USP14 (Ubiquitin carboxyl-terminal hydrolase 14), Bos taurus

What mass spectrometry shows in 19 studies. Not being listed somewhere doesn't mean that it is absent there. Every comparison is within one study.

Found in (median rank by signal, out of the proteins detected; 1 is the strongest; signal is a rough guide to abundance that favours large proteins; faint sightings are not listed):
myoblasts | rank 510 of 4800 (1 study)
arcuate nucleus | rank 500 of 4300 (1 study)
granulosa cells | rank 540 of 4100 (1 study)
corpus luteum | rank 480 of 1700 (1 study)
MDBK cells (Bos taurus with Caprine alphaherpesvirus 1) | rank 750 of 3100 (1 study)
MDBK cells | rank 760 of 3100 (1 study)
rumen epithelium | rank 800 of 3000 (1 study)
soft palate epithelial cells (Bos taurus with Foot-and-mouth disease virus) | rank 750 of 2400 (1 study)
kidney | rank 1100 of 5200 (1 study)
endometrial epithelial cells | rank 680 of 1700 (1 study)
anterior pituitary | rank 1100 of 3800 (1 study)
testis | rank 1200 of 4400 (1 study)
vitreous humor | rank 620 of 1200 (1 study)
submandibular gland | rank 1000 of 3100 (1 study)
cerebral cortex | rank 670 of 1200 (1 study)
cumulus cells | rank 950 of 2100 (1 study)
peripheral blood lymphocytes | rank 1100 of 1900 (1 study)
blastocyst | rank 1300 of 2200 (2 studies, 1100 to 1400)

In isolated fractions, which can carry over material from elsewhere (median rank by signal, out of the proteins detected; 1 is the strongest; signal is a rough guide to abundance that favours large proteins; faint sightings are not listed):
vitreous humor, extracellular vesicles | rank 260 of 970 (1 study)

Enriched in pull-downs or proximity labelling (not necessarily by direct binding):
anti-alpha4s pull-down vs OX8 control antibody pull-down, in immunoprecipitates from bovine testis: 8.7× (n=4)